# GIGYF2 – GRB10 interacting GYF protein 2 in Equus caballus

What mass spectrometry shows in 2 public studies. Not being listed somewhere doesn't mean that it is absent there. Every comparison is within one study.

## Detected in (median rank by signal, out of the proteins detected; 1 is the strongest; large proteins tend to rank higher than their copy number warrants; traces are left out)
- right atrium: no. 1700 of 4800 (1 study)
- right ventricle: no. 1700 of 4600 (1 study)
- left ventricle: no. 1700 of 4500 (1 study)
- left atrium: no. 1700 of 4500 (1 study)
- myofibroblasts: no. 2000 of 3200 (1 study)